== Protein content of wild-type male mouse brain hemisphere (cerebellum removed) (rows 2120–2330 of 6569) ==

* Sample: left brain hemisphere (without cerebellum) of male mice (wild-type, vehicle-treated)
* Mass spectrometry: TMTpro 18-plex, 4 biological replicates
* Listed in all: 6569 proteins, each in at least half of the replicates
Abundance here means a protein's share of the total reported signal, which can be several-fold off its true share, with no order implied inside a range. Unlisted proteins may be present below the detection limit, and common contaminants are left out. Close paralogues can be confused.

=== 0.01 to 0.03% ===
* Abcb8 Mitochondrial potassium channel ATP-binding subunit
* Abcd3 ATP-binding cassette sub-family D member 3
* Abl2 Tyrosine-protein kinase ABL2
* Adam10 Disintegrin and metalloproteinase domain-containing protein 10
* Aip AH receptor-interacting protein
* Alad Delta-aminolevulinic acid dehydratase
* Aldh3b1 Aldehyde dehydrogenase family 3 member B1
* Ankrd63 Ankyrin repeat domain-containing protein 63
* Anpep Aminopeptidase N
* Arl1 ADP-ribosylation factor-like protein 1
* Arpin Arpin
* Arpp19 cAMP-regulated phosphoprotein 19
* Aspa Aspartoacylase
* Asph Aspartyl/asparaginyl beta-hydroxylase
* Atad1 Outer mitochondrial transmembrane helix translocase
* Atox1 Copper transport protein ATOX1
* Bcap29 B-cell receptor-associated protein 29
* Bcs1l Mitochondrial chaperone BCS1
* Birc6 Dual E2 ubiquitin-conjugating enzyme/E3 ubiquitin-protein ligase BIRC6
* Brox BRO1 domain-containing protein BROX
* C2cd4c C2 calcium-dependent domain-containing protein 4C
* Cacnb3 Voltage-dependent L-type calcium channel subunit beta-3
* Capza1 F-actin-capping protein subunit alpha-1
* Carmil2 Capping protein, Arp2/3 and myosin-I linker protein 2
* Cavin1 Caveolae-associated protein 1
* Ccdc93 Coiled-coil domain-containing protein 93
* Cd200 OX-2 membrane glycoprotein
* Cdc42ep4 Cdc42 effector protein 4
* Cdk17 Cyclin-dependent kinase 17
* Cherp Calcium homeostasis endoplasmic reticulum protein
* Chid1 Chitinase domain-containing protein 1
* Chm Rab proteins geranylgeranyltransferase component A 1
* Chmp5 Charged multivesicular body protein 5
* Clptm1 Putative lipid scramblase CLPTM1
* Clpx ATP-dependent clpX-like chaperone, mitochondrial
* Cluh Clustered mitochondria protein homolog
* Cmpk1 UMP-CMP kinase
* Cntn4 Contactin-4
* Cplx1 Complexin-1
* Cpm Carboxypeptidase M
* Cpsf6 Cleavage and polyadenylation specificity factor subunit 6
* Cpt1c Palmitoyl thioesterase CPT1C
* Creld1 Protein disulfide isomerase Creld1
* Crtac1 Cartilage acidic protein 1
* Cspg5 Chondroitin sulfate proteoglycan 5
* Cycs Cytochrome c, somatic
* Ddah2 Putative hydrolase DDAH2
* Ddx23 Probable ATP-dependent RNA helicase DDX23
* Ddx42 ATP-dependent RNA helicase DDX42
* Dek Protein DEK
* Dgke Diacylglycerol kinase epsilon
* Dip2a Disco-interacting protein 2 homolog A
* Dusp3 Dual specificity protein phosphatase 3
* Ech1 Delta(3,5)-Delta(2,4)-dienoyl-CoA isomerase, mitochondrial
* Echdc1 Ethylmalonyl-CoA decarboxylase
* Eci1 Enoyl-CoA delta isomerase 1, mitochondrial
* Ehd4 EH domain-containing protein 4
* Eif1b Eukaryotic translation initiation factor 1b
* Eif3d Eukaryotic translation initiation factor 3 subunit D
* Epb41 Protein 4.1
* Esyt1 Extended synaptotagmin-1
* Exoc1 Exocyst complex component 1
* F3 Tissue factor
* Fah Fumarylacetoacetase
* Fam162a Protein FAM162A
* Fam171a2 Protein FAM171A2
* Fhl1 Four and a half LIM domains protein 1
* Flii Protein flightless-1 homolog
* Fnbp1l Formin-binding protein 1-like
* Gba2 Non-lysosomal glucosylceramidase
* Gdap1l1 Ganglioside-induced differentiation-associated protein 1-like 1
* Gdpd1 Lysophospholipase D GDPD1
* Gga3 ADP-ribosylation factor-binding protein GGA3
* Gipc1 PDZ domain-containing protein GIPC1
* Gng13 Guanine nucleotide-binding protein G(I)/G(S)/G(O) subunit gamma-13
* Gpm6a Neuronal membrane glycoprotein M6-a
* Gprasp2 G-protein coupled receptor-associated sorting protein 2
* Gpsm1 G-protein-signaling modulator 1
* Grin2a Glutamate receptor ionotropic, NMDA 2A
* Grpel1 GrpE protein homolog 1, mitochondrial
* Gyg1 Glycogenin-1
* Hdac6 Protein deacetylase HDAC6
* Hebp1 Heme-binding protein 1
* Hecw2 E3 ubiquitin-protein ligase HECW2
* Homer2 Homer protein homolog 2
* Hsdl1 Inactive hydroxysteroid dehydrogenase-like protein 1
* Inpp5f Phosphatidylinositide phosphatase SAC2
* Isca1 Iron-sulfur cluster assembly 1 homolog, mitochondrial
* Ist1 IST1 homolog
* Itgb8 Integrin beta-8
* Kgd4 Alpha-ketoglutarate dehydrogenase component 4
* Kras GTPase KRas
* Ksr1 Kinase suppressor of Ras 1
* Lcp1 Plastin-2
* Lgi2 Leucine-rich repeat LGI family member 2
* Lgi3 Leucine-rich repeat LGI family member 3
* Lman1 Protein ERGIC-53
* M6pr Cation-dependent mannose-6-phosphate receptor
* Map7 Ensconsin
* Mark3 MAP/microtubule affinity-regulating kinase 3
* Mff Mitochondrial fission factor
* Micu3 Calcium uptake protein 3, mitochondrial
* Mobp Myelin-associated oligodendrocyte basic protein
* Mpc2 Mitochondrial pyruvate carrier 2
* Mpi Mannose-6-phosphate isomerase
* Mtco2 Cytochrome c oxidase subunit 2
* Mtnd5 NADH-ubiquinone oxidoreductase chain 5
* Mtx1 Metaxin-1
* Mycbp2 E3 ubiquitin-protein ligase MYCBP2
* Naa25 N-alpha-acetyltransferase 25, NatB auxiliary subunit
* Nagk N-acetyl-D-glucosamine kinase
* Ncald Neurocalcin-delta
* Ndel1 Nuclear distribution protein nudE-like 1
* Ndufb1 NADH dehydrogenase [ubiquinone] 1 beta subcomplex subunit 1
* Nectin1 Nectin-1
* Nfu1 NFU1 iron-sulfur cluster scaffold homolog, mitochondrial
* Nisch Nischarin
* Nova1 RNA-binding protein Nova-1
* Nudt21 Cleavage and polyadenylation specificity factor subunit 5
* Nup62 Nuclear pore glycoprotein p62
* Oscp1 Protein OSCP1
* Pabpc4 Polyadenylate-binding protein
* Pcbp2 Poly(rC)-binding protein 2
* Pcdh7 Protocadherin 7
* Pcyt2 Ethanolamine-phosphate cytidylyltransferase
* Pdp1 [Pyruvate dehydrogenase [acetyl-transferring]]-phosphatase 1, mitochondrial
* Pfdn6 Prefoldin subunit 6
* Pgap1 GPI inositol-deacylase
* Pgrmc2 Membrane-associated progesterone receptor component 2
* Pik3c3 Phosphatidylinositol 3-kinase catalytic subunit type 3
* Pik3r1 Phosphatidylinositol 3-kinase regulatory subunit alpha
* Pls1 Plastin-1
* Plxna2 Plexin-A2
* Plxnc1 Plexin-C1
* Pmm1 Phosphomannomutase 1
* Ppm1b Protein phosphatase 1B
* Ppp2ca Serine/threonine-protein phosphatase 2A catalytic subunit alpha isoform
* Ppp2r5a Serine/threonine-protein phosphatase 2A 56 kDa regulatory subunit alpha isoform
* Ppt1 Palmitoyl-protein thioesterase 1
* Prkra Interferon-inducible double-stranded RNA-dependent protein kinase activator A
* Prpf40a Pre-mRNA-processing factor 40 homolog A
* Prpf6 Pre-mRNA-processing factor 6
* Psma2 Proteasome subunit alpha type-2
* Psmb1 Proteasome subunit beta type-1
* Psmd14 26S proteasome non-ATPase regulatory subunit 14
* Ptms Parathymosin
* Rab4b Ras-related protein Rab-4B
* Rab5b Ras-related protein Rab-5B
* Rabgap1l Rab GTPase-activating protein 1-like
* Ralgapb Ral GTPase-activating protein subunit beta
* Rbbp9 Serine hydrolase RBBP9
* Rcn1 Reticulocalbin-1
* Rims2 Regulating synaptic membrane exocytosis 2
* RO60 RNA-binding protein Ro60
* Robo2 Roundabout homolog 2
* Rpl18a Large ribosomal subunit protein eL20
* Rpl27a Large ribosomal subunit protein uL15
* Rpl30 Large ribosomal subunit protein eL30
* Rras2 Ras-related protein R-Ras2
* S100a13 Protein S100-A13
* Scn1a Sodium channel protein type 1 subunit alpha
* Sec63 Translocation protein SEC63 homolog
* Sel1l Protein sel-1 homolog 1
* Sema4a Semaphorin-4A
* Setd7 Histone-lysine N-methyltransferase SETD7
* Sez6l2 Seizure 6-like protein 2
* Shisa7 Protein shisa-7
* Slc1a4 Neutral amino acid transporter A
* Slc25a10 Mitochondrial dicarboxylate carrier
* Slc25a51 Mitochondrial nicotinamide adenine dinucleotide transporter SLC25A51
* Slc30a1 Proton-coupled zinc antiporter SLC30A1
* Slc30a9 Proton-coupled zinc antiporter SLC30A9, mitochondrial
* Slc39a10 Zinc transporter ZIP10
* Slc39a12 Zinc transporter ZIP12
* Smarca4 SWI/SNF-related matrix-associated actin-dependent regulator of chromatin subfamily A member 4
* Smpd3 Sphingomyelin phosphodiesterase 3
* Sms Spermine synthase
* Snrnp40 U5 small nuclear ribonucleoprotein 40 kDa protein
* Src Proto-oncogene tyrosine-protein kinase Src
* Srp54 Signal recognition particle subunit SRP54
* Srsf2 Serine/arginine-rich splicing factor 2
* Stk39 STE20/SPS1-related proline-alanine-rich protein kinase
* Stoml2 Stomatin-like protein 2, mitochondrial
* Tacc1 Transforming acidic coiled-coil-containing protein 1
* Tagln2 Transgelin-2
* Tamm41 Phosphatidate cytidylyltransferase, mitochondrial
* Tax1bp1 Tax1-binding protein 1 homolog
* Tbcc Tubulin-specific chaperone C
* Tbcd Tubulin-specific chaperone D
* Tex2 Testis-expressed protein 2
* Thnsl1 Threonine synthase-like 1
* Thumpd1 THUMP domain-containing protein 1
* Tmem132b Transmembrane protein 132B
* Tpp1 Tripeptidyl-peptidase 1
* Traf3 TNF receptor-associated factor 3
* Trappc11 Trafficking protein particle complex subunit 11
* Trappc4 Trafficking protein particle complex subunit 4
* Trim32 E3 ubiquitin-protein ligase TRIM32
* Twf1 Twinfilin-1
* U2surp U2 snRNP-associated SURP motif-containing protein
* Ubl4a Ubiquitin-like protein 4A
* Ubtf Nucleolar transcription factor 1
* Usp47 Ubiquitin carboxyl-terminal hydrolase 47
* Vamp2 Vesicle-associated membrane protein 2
* Vcam1 Vascular cell adhesion protein 1
* Vps4a Vacuolar protein sorting-associated protein 4A
* Washc5 WASH complex subunit 5
* Wipf2 WAS/WASL-interacting protein family member 2
* Xrn2 5'-3' exoribonuclease 2
* Ythdf3 YTH domain-containing family protein 3
* Zmpste24 CAAX prenyl protease 1 homolog